## SELENOS, Selenoprotein S in Homo sapiens (entries 1 to 169 of 339)

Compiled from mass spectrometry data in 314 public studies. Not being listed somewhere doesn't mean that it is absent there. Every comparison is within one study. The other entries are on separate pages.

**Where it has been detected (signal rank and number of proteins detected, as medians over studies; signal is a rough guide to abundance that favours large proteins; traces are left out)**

- jejunal enterocytes — no. 1500 of 6200 (1 study)
- granulosa cells — no. 1600 of 5700 (1 study)
- jejunal mucosa — no. 2000 of 6400 (1 study)
- intestine — no. 1100 of 2200 (1 study)
- astrocytes — no. 1900 of 5600 (1 study)
- liver sinusoidal endothelial cells — no. 2200 of 6800 (1 study)
- SCC61 cells — no. 1600 of 3300 (1 study)
- bone marrow plasma cells — no. 1900 of 4900 (2 studies, 1800 to 2100)
- blood outgrowth endothelial cells — no. 2600 of 8300 (1 study)
- astrocytes (Homo sapiens with Severe acute respiratory syndrome coronavirus 2) — no. 2100 of 5600 (1 study)
- JSQ-3 cells — no. 1600 of 3300 (1 study)
- K029A cells — no. 2400 of 6600 (1 study)
- astrocytes (Homo sapiens with Human immunodeficiency virus 1 with Severe acute respiratory syndrome coronavirus 2) — no. 2200 of 5600 (1 study)
- mammary xenograft tumor (Homo sapiens with Mus musculus) — no. 2700 of 8100 (1 study)
- exocrine pancreas parenchyma — no. 2300 of 5900 (1 study)
- SK-OV-3 cells — no. 2100 of 4800 (1 study)
- fibroblasts — no. 2700 of 7600 (1 study)
- SQ20B cells — no. 1800 of 3200 (1 study)
- hepatic stellate cells — no. 2600 of 6400 (1 study)
- breast tumor — no. 2100 of 4100 (1 study)
- liver endothelial cells — no. 3100 of 8400 (1 study)
- cardiac endothelial cells — no. 3100 of 8400 (1 study)
- RERF-LC-KJ cells — no. 1900 of 3300 (1 study)
- neural stem cells — no. 3200 of 8400 (2 studies, 2800 to 3500)
- skin-derived mast cells — no. 2200 of 4100 (1 study)
- cultured cancer cells — no. 3200 of 8300 (1 study)
- iPSC-derived dopaminergic neurons — no. 3300 of 8800 (1 study)
- GP2d cells — no. 2900 of 6700 (1 study)
- SK-MEL-28 cells — no. 3700 of 11000 (1 study)
- ABC-1 cells — no. 2000 of 3300 (1 study)
- JJN-3 cells — no. 3300 of 8400 (1 study)
- valve interstitial cells — no. 3100 of 7600 (1 study)
- jejunal enteroids — no. 2900 of 6700 (1 study)
- aortic endothelial cells — no. 3300 of 8600 (1 study)
- naive pluripotent stem cells — no. 2400 of 4300 (1 study)
- endothelial colony forming cells — no. 3300 of 8300 (1 study)
- hepatic progenitor cells — no. 2100 of 3400 (1 study)
- RPMI-8226 cells — no. 2900 of 6200 (2 studies, 2600 to 3200)
- CD4+ CAR-T cells — no. 2700 of 5100 (1 study)
- AMO-1 cells — no. 2800 of 5300 (1 study)
- SaOS-2 cells — no. 3200 of 7000 (1 study)
- SNU-387 cells — no. 3100 of 6300 (2 studies)
- N/TERT-1 keratinocytes — no. 3200 of 6900 (1 study)
- colon goblet cells — no. 3200 of 6800 (1 study)
- SK-MEL-239 cells — no. 2700 of 4700 (1 study)
- microglia — no. 3400 of 7200 (1 study)
- 1BR3-hTERT cells — no. 3400 of 7400 (1 study)
- bone marrow mesenchymal stem cells — no. 2500 of 4000 (1 study)
- intestinal organoid monolayers (Homo sapiens with microbial community) — no. 3200 of 6300 (1 study)
- lung endothelial cells — no. 3700 of 8500 (1 study)
- bronchial epithelial cells — no. 2900 of 5500 (1 study)
- MDA-MB-468 cells — no. 4100 of 11000 (1 study)
- KM12C cells — no. 3300 of 6800 (1 study)
- rectal cancer — no. 2500 of 4000 (1 study)
- pancreatic stroma — no. 2900 of 5300 (1 study)
- SU.86.86 cells — no. 3600 of 7900 (1 study)
- bronchial epithelial cells (Homo sapiens with Severe acute respiratory syndrome-related coronavirus) — no. 3000 of 5400 (1 study)
- Calu-3 cells — no. 3500 of 7400 (2 studies, 3300 to 3600)
- proximal tubular epithelial cells — no. 3200 of 6400 (1 study)
- NCI-H929 cells — no. 3700 of 8500 (1 study)
- colon organoids — no. 3500 of 7500 (1 study)
- transplanted colon organoids — no. 3300 of 6700 (1 study)
- HUVEC — no. 3500 of 7500 (4 studies, 2700 to 5400)
- bronchial epithelial cells (Homo sapiens with Severe acute respiratory syndrome coronavirus 2) — no. 3000 of 5400 (1 study)
- tumor — no. 3300 of 6200 (1 study)
- mesenchymal stem cells — no. 3500 of 7200 (2 studies, 3300 to 3700)
- foreskin fibroblasts — no. 3500 of 7200 (1 study)
- ERα-CALUX cells — no. 2900 of 4700 (1 study)
- MCF7 and T47D cells — no. 3600 of 7400 (1 study)
- A549 cells (Homo sapiens with Influenza A virus) — no. 3900 of 8600 (3 studies, 2900 to 6000)
- HEK293 cells — no. 3700 of 7700 (11 studies, middle half 3200 to 4800)
- colon mucosa — no. 2700 of 4200 (1 study)
- HaCaT cells — no. 3700 of 7500 (4 studies, 1300 to 5400)
- kidney endothelial cells — no. 3900 of 8500 (1 study)
- kidney — no. 3400 of 6400 (1 study)
- renal proximal tubular epithelial cells (Homo sapiens with BK polyomavirus) — no. 3700 of 7500 (1 study)
- MRC-5 cells (Homo sapiens with Simian adenovirus Y25 with Severe acute respiratory syndrome coronavirus 2) — no. 3300 of 5900 (1 study)
- pancreas — no. 3400 of 6200 (1 study)
- iPSC-derived cardiomyocytes — no. 4000 of 8800 (2 studies, 3800 to 4200)
- iPSC-derived astrocytes — no. 3300 of 6000 (2 studies, 2400 to 4300)
- A549 cells — no. 3800 of 7700 (10 studies, middle half 3400 to 5000)
- glioma stem cells — no. 4000 of 8500 (2 studies, 3400 to 4600)
- HepG2 cells — no. 4000 of 8400 (4 studies, 3100 to 5900)
- brain endothelial cells — no. 4000 of 8500 (1 study)
- exocrine pancreas — no. 3600 of 6700 (1 study)
- keratinocytes — no. 2800 of 4000 (1 study)
- adrenal gland — no. 3500 of 6300 (1 study)
- renal proximal tubular epithelial cells — no. 3800 of 7500 (1 study)
- Huh7 cells — no. 3800 of 7500 (6 studies, 2700 to 5200)
- CD4+ T cells — no. 3900 of 7700 (1 study)
- differentiated neural progenitor cells — no. 3400 of 5900 (1 study)
- MDA-MB-231 cells — no. 4300 of 9400 (1 study)
- induced pluripotent stem cells — no. 3900 of 7700 (6 studies, 2900 to 4900)
- dermal lymphatic endothelial cells — no. 3000 of 4600 (1 study)
- esophagus — no. 3500 of 6000 (1 study)
- SW480 cells — no. 4000 of 7900 (5 studies, 2800 to 6100)
- cancer-associated fibroblasts — no. 3700 of 6700 (2 studies, 2900 to 4400)
- urothelial cells (Homo sapiens with BK polyomavirus) — no. 3900 of 7500 (1 study)
- LS180 cells — no. 4700 of 11000 (1 study)
- induced neurons — no. 4200 of 8700 (2 studies, 3300 to 5100)
- OCI-Ly1 cells — no. 4000 of 7900 (1 study)
- MM.1S cells — no. 3400 of 5700 (2 studies, 2400 to 4400)
- urothelial cells — no. 3900 of 7500 (1 study)
- craniopharyngioma — no. 3300 of 5300 (1 study)
- OE33 cells — no. 3400 of 5500 (1 study)
- CD8+ CAR-T cells — no. 3700 of 6400 (1 study)
- embryonic stem cells — no. 4100 of 8100 (4 studies, 2100 to 4700)
- monocyte-derived macrophages — no. 3300 of 5000 (2 studies, 3000 to 3500)
- ovarian tumor — no. 4200 of 8100 (2 studies, 3200 to 5100)
- liver metastasis — no. 3900 of 7000 (1 study)
- NCI-H1568 cells — no. 4000 of 7200 (1 study)
- pleura — no. 3500 of 5500 (1 study)
- RC-K8 cells — no. 4100 of 7800 (1 study)
- cholangiocytes — no. 4000 of 7500 (1 study)
- PANC-1 cells — no. 4200 of 8200 (2 studies, 3200 to 5300)
- kidney tubular epithelial cells — no. 4500 of 9200 (1 study)
- RKO cells — no. 4000 of 7100 (2 studies, 3100 to 4800)
- aortic smooth muscle cells — no. 3400 of 5300 (1 study)
- HCT116 cells — no. 3900 of 7100 (12 studies, middle half 3400 to 4600)
- TT cells — no. 4200 of 8100 (1 study)
- patient-derived tumoroids — no. 3800 of 6600 (1 study)
- trophectoderm-like cells — no. 4400 of 8600 (1 study)
- melanoma — no. 4100 of 7300 (1 study)
- testis — no. 3600 of 5700 (1 study)
- LS1034 cells — no. 4200 of 7900 (1 study)
- stem cell-derived islets — no. 3300 of 4700 (1 study)
- A549-ACE2 cells (Homo sapiens with Severe acute respiratory syndrome coronavirus 2) — no. 3800 of 6300 (1 study)
- T-REx-293 cells — no. 4600 of 8900 (1 study)
- HEK293T cells — no. 3800 of 6300 (3 studies, 3200 to 5800)
- HaCaT cells (Homo sapiens with Human alphaherpesvirus 1) — no. 3900 of 6600 (1 study)
- LGG275 astrocytoma cells — no. 3500 of 5300 (1 study)
- kidney tubules — no. 3400 of 5000 (1 study)
- bladder cancer cell lines — no. 3400 of 4900 (1 study)
- Jurkat cells — no. 4200 of 7500 (4 studies, 2900 to 4900)
- gastric cancer cell lines — no. 4200 of 7500 (1 study)
- H460 cells — no. 4000 of 6500 (1 study)
- interventricular septum — no. 3600 of 5400 (1 study)
- colorectal tumor — no. 4900 of 10000 (1 study)
- HAP1 cells — no. 4200 of 7100 (6 studies, 2100 to 5400)
- Caco-2 cells (Homo sapiens with Severe acute respiratory syndrome coronavirus 2) — no. 4200 of 7400 (1 study)
- Calu-3 cells (Homo sapiens with Severe acute respiratory syndrome coronavirus 2) — no. 4300 of 7400 (3 studies, 3600 to 4900)
- Caco-2 cells — no. 3900 of 6300 (2 studies, 3600 to 4200)
- liver — no. 4000 of 6500 (4 studies, 3000 to 4600)
- IMR-90 cells — no. 4300 of 7500 (1 study)
- iPSC-derived neurons — no. 4100 of 6600 (1 study)
- A549-ACE2 cells — no. 4000 of 6300 (1 study)
- cerebral organoids — no. 4300 of 7300 (2 studies, 3900 to 4700)
- prostate cancer cells — no. 4900 of 9600 (1 study)
- MRC-5 cells — no. 3900 of 5900 (1 study)
- SK-MEL-147 cells — no. 4500 of 8000 (1 study)
- HT-1080 cells — no. 4800 of 8900 (1 study)
- cancer cell lines — no. 4100 of 6600 (1 study)
- Huh7 cells (Homo sapiens with Severe acute respiratory syndrome coronavirus 2) — no. 4400 of 7600 (1 study)
- 293T cells — no. 4400 of 7600 (1 study)
- lung — no. 5000 of 9800 (2 studies, 4700 to 5400)
- U2OS cells — no. 4300 of 7000 (6 studies, 2400 to 4800)
- SH-SY5Y cells — no. 4800 of 8900 (6 studies, 4000 to 6300)
- SK-N-BE(2) cells — no. 4500 of 7600 (1 study)
- 293T cells (Homo sapiens with Severe acute respiratory syndrome coronavirus 2) — no. 4500 of 7600 (1 study)
- left ventricle — no. 4200 of 6700 (2 studies, 3900 to 4500)
- skin fibroblasts — no. 3900 of 5700 (3 studies, 3100 to 5000)
- enteroids — no. 4200 of 6300 (1 study)
- leukemic stem/progenitor cells — no. 4600 of 7800 (1 study)
- GSC456 glioblastoma stem cells — no. 4400 of 7000 (1 study)
- KM12L4a cells — no. 3900 of 5600 (1 study)
- SNU-423 cells — no. 4300 of 6600 (1 study)
- LPS141 cells — no. 4300 of 6600 (1 study)
- MCF-7 cells — no. 4700 of 7800 (7 studies, 3300 to 5800)
- SW620 cells — no. 4500 of 7300 (2 studies, 3800 to 5200)